## CHLRE_06g269650v5 (CBM20 domain-containing protein), Chlamydomonas reinhardtii

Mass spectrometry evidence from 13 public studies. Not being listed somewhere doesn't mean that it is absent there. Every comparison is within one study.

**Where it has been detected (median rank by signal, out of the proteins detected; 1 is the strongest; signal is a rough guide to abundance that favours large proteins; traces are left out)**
- cultured cells [rank 760 of 3500 (9 studies, middle half 480 to 1100)]

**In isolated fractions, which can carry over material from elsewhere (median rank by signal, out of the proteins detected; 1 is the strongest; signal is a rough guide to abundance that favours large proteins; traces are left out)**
- cultured cells, thylakoids [rank 560 of 2200 (1 study)]

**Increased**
- phot mutant vs wild type — Chlamydomonas reinhardtii CC-125 cells grown photoautotrophically in HSM medium under low light — quantified only in phot mutant (n=3)

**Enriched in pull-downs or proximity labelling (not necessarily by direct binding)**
- HA-tagged uS3 pull-down (chloramphenicol) vs wild-type untagged control pull-down — anti-HA pull-downs from Chlamydomonas reinhardtii cells — quantified only in uS3 chloramphenicol (n=3)
- uL5c-HA pull-down vs untagged control, both at 25 °C — anti-HA pull-downs of plastid ribosomes (uL5c-HA) from Chlamydomonas reinhardtii CC-1690 cells vs anti-HA pull-downs from Chlamydomonas reinhardtii CC-1690 cells without HA-tagged protein — quantified only in L5-HA 25C (n=3)
- uL5c-HA pull-down vs untagged control, both after 15 min at 40 °C — anti-HA pull-downs of plastid ribosomes (uL5c-HA) from Chlamydomonas reinhardtii CC-1690 cells vs anti-HA pull-downs from Chlamydomonas reinhardtii CC-1690 cells without HA-tagged protein — quantified only in L5-HA 15 min heat (n=3)
- uL5c-HA pull-down vs untagged control, both after 180 min at 40 °C — anti-HA pull-downs of plastid ribosomes (uL5c-HA) from Chlamydomonas reinhardtii CC-1690 cells vs anti-HA pull-downs from Chlamydomonas reinhardtii CC-1690 cells without HA-tagged protein — quantified only in L5-HA 180 min heat (n=3)